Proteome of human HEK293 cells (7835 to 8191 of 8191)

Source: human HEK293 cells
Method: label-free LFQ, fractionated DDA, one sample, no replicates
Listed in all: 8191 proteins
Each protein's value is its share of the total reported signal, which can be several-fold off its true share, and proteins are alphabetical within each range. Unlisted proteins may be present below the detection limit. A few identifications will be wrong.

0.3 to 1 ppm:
A0A140VJM6 (Ketohexokinase); A0A1B0GUL7; AASDH [Q4L235]; ABCC10 [Q5T3U5]; ABCD4 [O14678]; ABHD13 [Q7L211]; ABI3 [Q9P2A4]; ACE [P12821]; ACP3 [P15309]; ACTN3 [Q08043]; ADAT1 [Q9BUB4]; ADCY6 [O43306]; AGGF1 [Q8N302]; AMN1 [Q8IY45]; ANKIB1 [Q9P2G1]; ANKRD13D [Q6ZTN6]; ANKS3 [Q6ZW76]; ARHGAP28 [Q9P2N2]; ARHGAP39 [Q9C0H5]; ARHGEF39 [Q8N4T4]; ARV1 [Q9H2C2].
ASAP3 [Q8TDY4]; ASXL1 [Q8IXJ9]; ATPSCKMT [Q6P4H8]; ATXN7L2 [Q5T6C5]; B4GALT2 [O60909]; BACE2 [Q9Y5Z0]; BBS9 [Q3SYG4]; BCOR-RARA [E3UVQ2]; BHLHE40 [O14503]; BMPR1A [P36894]; C2CD3 [Q4AC94]; CACNA2D2 [Q9NY47]; CALML5 [Q9NZT1]; CASP14 [P31944]; CCPG1 [Q9ULG6]; CCSAP [Q6IQ19]; CD99L2 [Q8TCZ2]; CDC42EP2 [O14613]; CDK14 [O94921]; CENPA [P49450]; CGRRF1 [Q99675].
CHIC2 [Q9UKJ5]; CHPF2 [Q9P2E5]; CIBAR1 [A1XBS5]; CLN3 [Q13286]; CLSTN3 [Q9BQT9]; CMTR2 [Q8IYT2]; CNIH1 [O95406]; CNKSR2 [Q8WXI2]; CNNM2 [Q9H8M5]; CNTNAP2 [Q9UHC6]; COL1A1 [P02452]; CPNE7 [Q9UBL6]; CRAMP1 [Q96RY5]; CROT [Q9UKG9]; CSAD [Q9Y600]; CTC1 [Q2NKJ3]; CYB561A3 [Q8NBI2]; CYREN [Q9BWK5]; DENND3 [A2RUS2]; DGCR2 [P98153]; DIPK1A [Q5T7M9].
DLC1 [Q96QB1]; DMTN [Q08495]; DNAJC30 [Q96LL9]; DOLK [Q9UPQ8]; DPYSL4 [O14531]; E2F8 [A0AVK6]; EEIG2 [Q5T8I3]; EFR3B [Q9Y2G0]; EIF2AK3 [Q9NZJ5]; ELL2 [O00472]; EMILIN3 [Q9NT22]; ENKD1 [Q9H0I2]; ENTPD6 [O75354]; EP400P1 [Q6ZTU2]; EPHA5 [P54756]; ERN1 [O75460]; EXT1 [Q16394]; FAM135A [Q9P2D6]; FAM13A [O94988]; FAM171A1 [Q5VUB5]; FBLN1 [P23142].
FGFR1 [P11362]; FOSL2 [P15408]; FOXM1 [Q08050]; FRMD4A [Q9P2Q2]; FUZ [Q9BT04]; GAS2L3 [Q86XJ1]; GAS6 [Q14393]; GATA2 [P23769]; GFAP [P14136]; GLT8D1 [Q68CQ7]; GLYCTK [Q8IVS8]; GM2A [P17900]; GMCL1 [Q96IK5]; GPATCH3 [Q96I76]; GPR108 [Q9NPR9]; GRK5 [P34947]; GRTP1 [Q5TC63]; HDAC10 [Q969S8]; HOPX [Q9BPY8]; HPS4 [Q9NQG7]; ICA1 [Q05084].
IMMP1L [Q96LU5]; IPPK [Q9H8X2]; ITFG1 [Q8TB96]; JARID2 [Q92833]; JAZF1 [Q86VZ6]; KCTD1 [Q719H9]; KIAA0586 [Q9BVV6]; KLHL25 [Q9H0H3]; KLHL29 [Q96CT2]; LATS2 [Q9NRM7]; LBH [Q53QV2]; LCORL [Q8N3X6]; LIFR [P42702]; LIN37 [Q96GY3]; LIX1L [Q8IVB5]; LNX2 [Q8N448]; LPIN2 [Q92539]; LRFN4 [Q6PJG9]; LRP10 [Q7Z4F1]; LTO1 [Q8WV07]; MARCHF7 [Q9H992].
MARVELD2 [A0A0G2JQ38]; MAST3 [O60307]; MATK [P42679]; MDK [P21741]; MDM4 [O15151]; MID2 [Q9UJV3]; MIGA2 [Q7L4E1]; MIIP [Q5JXC2]; MKS1 [Q9NXB0]; MLLT6 [P55198]; MLYCD [O95822]; MON1A [Q86VX9]; MPV17L2 [Q567V2]; MRPL52 [Q86TS9]; MTF1 [Q14872]; NACC2 [Q96BF6]; NCKAP5L [H7C1V4]; NCOA4 [Q13772]; NDEL1 [A0A1G4P1I6]; NEK2 [P51955]; NHSL2 [Q5HYW2].
NOVA1 [P51513]; NTAN1 [Q96AB6]; OGDHL [Q9ULD0]; OGFOD2 [Q6N063]; OSER1 [Q9NX31]; OTUD1 [Q5VV17]; PAIP2B [Q9ULR5]; PANX1 [Q96RD7]; PARP12 [Q9H0J9]; PBX3 [P40426]; PCSK6 [P29122]; PDE4D [Q08499]; PDP2 [Q9P2J9]; PGLYRP1 [O75594]; PHF19 [Q5T6S3]; PIGB [Q92521]; PIGR [P01833]; PIP5K1C [O60331]; PKD2 [Q13563]; PLCD1 [P51178]; PLEKHA3 [Q9HB20].
PLEKHG2 [Q9H7P9]; PLXNA3 [P51805]; POC1B [Q8TC44]; POMT2 [Q9UKY4]; PPM1D [O15297]; PPP1R12B [O60237]; PPP1R16A [Q96I34]; PPP1R3D [O95685]; PRADC1 [Q9BSG0]; PRELID1 [Q9Y255]; PRKX/PRKY [P51817]; PRPF40B [Q6NWY9]; PRRX1 [P54821]; PTPDC1 [A2A3K4]; PTPN3 [P26045]; PTPRM [P28827]; Q59FZ8 (LIM and SH3 domain protein 1); Q6ZSB8 (cDNA FLJ45654 fis, clone CTONG2012123, moderately similar to Mus musculus enabled homolog (Drosophila) (Enah)); Q7Z5V0 (EPS15 protein); RAB15 [P59190]; RAB30 [Q15771].
RAB36 [O95755]; RAB39B [Q96DA2]; RAB40C [Q96S21]; RAB42 [Q8N4Z0]; RAD51D [O75771]; RAD52 [P43351]; RASEF [Q8IZ41]; RASSF3 [Q86WH2]; RBL2 [Q08999]; RCAN3 [Q9UKA8]; REPS2 [Q8NFH8]; REV1 [Q9UBZ9]; REX1BD [Q96EN9]; RHBDF2 [Q6PJF5]; RIOK3 [O14730]; RMND5B [Q96G75]; RNF130 [Q86XS8]; RNF146 [Q9NTX7]; RNF26 [Q9BY78]; RNF4 [P78317]; RUNDC1 [Q96C34].
RUSC2 [Q8N2Y8]; SCML1 [Q9UN30]; SERPINI1 [Q99574]; SEZ6L2 [Q6UXD5]; SFMBT2 [Q5VUG0]; SGMS1 [Q86VZ5]; SIAH2 [O43255]; SLC22A5 [O76082]; SLC35B3 [Q9H1N7]; SLC35C1 [Q96A29]; SLC4A11 [Q8NBS3]; SLF1 [Q9BQI6]; SLX1B [H3BRR6]; SORBS1 [Q9BX66]; SP110 [Q9HB58]; SP4 [Q02446]; SPATA33 [Q96N06]; SPRY1 [O43609]; SRRD [Q9UH36]; SSH1 [Q8WYL5]; STK35 [Q8TDR2].
SUCO [Q9UBS9]; SYT1 [P21579]; TAF1A [Q15573]; TAX1BP1 [Q86VP1]; TBCK [Q8TEA7]; TBKBP1 [A7MCY6]; TBX1 [O43435]; TBX18 [O95935]; TBX2 [Q13207]; TCAIM [Q8N3R3]; TCF4 [P15884]; TCTN2 [Q96GX1]; TESK1 [Q15569]; TET2 [Q6N021]; TEX2 [Q8IWB9]; TICAM1 [Q8IUC6]; TLCD4 [Q96MV1]; TMCC3 [Q9ULS5]; TMEM131L [A2VDJ0]; TMEM231 [Q9H6L2]; TMEM268 [Q5VZI3].
TNFAIP3 [P21580]; TNIP2 [Q8NFZ5]; TOB2 [Q14106]; TOPORS [Q9NS56]; TPCN2 [Q8NHX9]; TRIM13 [O60858]; TSTD2 [Q5T7W7]; TUBD1 [Q9UJT1]; TXNRD3 [Q86VQ6]; UBALD2 [Q8IYN6]; UBE2W [Q96B02]; USP21 [Q9UK80]; USP53 [Q70EK8]; UTP14C [Q5TAP6]; VDR [P11473]; ZBED3 [Q96IU2]; ZBED5 [Q49AG3]; ZC3H12C [Q9C0D7]; ZC3H3 [Q8IXZ2]; ZDHHC20 [Q5W0Z9]; ZDHHC6 [Q9H6R6].
ZFPM2 [Q8WW38]; ZFTRAF1 [P0DTL6]; ZMYND19 [Q96E35]; ZNF12 [P17014]; ZNF17 [P17021]; ZNF234 [Q14588]; ZNF239 [Q16600]; ZNF263 [O14978]; ZNF267 [Q14586]; ZNF513 [Q8N8E2]; ZNF562 [Q6V9R5]; ZNF587 [Q96SQ5]; ZNF623 [O75123]; ZNF696 [Q9H7X3]; ZSWIM1 [Q9BR11].

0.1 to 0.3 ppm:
ARAP3 [Q8WWN8]; ARHGEF3 [Q9NR81]; ARVCF [O00192]; B4DYS2 (cDNA FLJ53246, moderately similar to Zinc finger protein 451); CABLES2 [Q9BTV7]; CBARP [Q8N350]; CCN1 [O00622]; CDC25A [P30304]; CLCN6 [P51797]; CLVS2 [Q5SYC1]; CSGALNACT2 [Q8N6G5]; CSTPP1 [Q9H6J7]; DHX32 [Q7L7V1]; E2F5 [Q15329]; ENTPD7 [Q9NQZ7]; FANCF [Q9NPI8]; FMN2 [Q9NZ56]; FRMD5 [Q7Z6J6]; GANC [Q2M2A3]; GRK3 [P35626]; HELQ [Q8TDG4]; IFFO2 [Q5TF58]; INO80D [Q53TQ3]; JAG2 [Q9Y219]; KDM7A [Q6ZMT4]; LRRC58 [Q96CX6]; MASP2 [O00187]; NDST2 [P52849].
NHS [Q6T4R5]; NR1D2 [Q14995]; PALM3 [A6NDB9]; PHLPP2 [Q6ZVD8]; PITPNM2 [Q9BZ72]; PRICKLE3 [O43900]; RAD51B [O15315]; RBBP8 [Q99708]; RBP7 [Q96R05]; RECK [O95980]; RESF1 [Q9HCM1]; RNF135 [Q8IUD6]; RUBCN [Q92622]; SDC4 [P31431]; SETD6 [Q8TBK2]; SGSM3 [Q96HU1]; SIDT2 [Q8NBJ9]; SKIL [P12757]; ST3GAL4 [Q11206]; STX1B [P61266]; TAF4B [Q92750]; TBC1D16 [Q8TBP0]; TENM3 [Q9P273]; TGFB1I1 [O43294]; TMEM134 [Q9H6X4]; TMEM267 [Q0VDI3]; TNFAIP8L1 [Q8WVP5]; TPST2 [O60704].
TRIM58 [Q8NG06]; TTC39A [Q5SRH9]; USP6NL [Q92738]; ZNF219 [Q9P2Y4]; ZNF276 [Q8N554]; ZNF408 [Q9H9D4]; ZNF584 [Q8IVC4]; ZNF670 [Q9BS34]; ZNF692 [Q9BU19]; ZNF7 [P17097]; ZNF71 [Q9NQZ8]; ZXDC [Q2QGD7].

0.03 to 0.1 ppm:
PDZRN3 [Q9UPQ7].